## Poly(ADP-ribose) glycohydrolase (Parg), Rattus norvegicus

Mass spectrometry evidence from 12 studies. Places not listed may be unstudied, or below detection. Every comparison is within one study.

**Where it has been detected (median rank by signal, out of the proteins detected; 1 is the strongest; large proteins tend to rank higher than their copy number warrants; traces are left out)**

INS-1E cells  rank 3700 of 10000 (1 study)
heart primordium  rank 3400 of 7200 (1 study)
spermatocytes  rank 2700 of 4300 (1 study)
spermatids  rank 2800 of 4200 (1 study)
kidney  rank 3700 of 7600 (2 studies, 3700 to 3800)
primitive heart tube  rank 3700 of 7100 (1 study)
testis  rank 3400 of 5600 (1 study)
neurointermediate lobe of pituitary  rank 4300 of 7400 (2 studies, 4000 to 4500)
cultured neuronal cells  rank 4100 of 6300 (1 study)
frontal cortex  rank 4600 of 6700 (1 study)
spinal cord  rank 4800 of 7100 (1 study)

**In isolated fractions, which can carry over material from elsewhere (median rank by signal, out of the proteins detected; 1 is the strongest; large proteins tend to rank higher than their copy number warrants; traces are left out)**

INS-1E cells, cytoplasm  rank 1900 of 6800 (1 study)

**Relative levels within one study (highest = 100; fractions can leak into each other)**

fractions of INS-1E cells: cytoplasm 100, whole 39, membranes 19, nucleus 9

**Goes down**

bronchopulmonary dysplasia model with vehicle vs sham — lungs of neonatal rats — quantified only in Sham (n=6)

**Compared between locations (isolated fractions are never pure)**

cytoplasm vs total lysate — Rattus norvegicus INS-1E cells — 1.9× higher (n=3)
membrane fraction vs total lysate — Rattus norvegicus INS-1E cells — 2.4× lower (n=3)
nucleus vs total lysate — Rattus norvegicus INS-1E cells — 4.6× lower (n=3)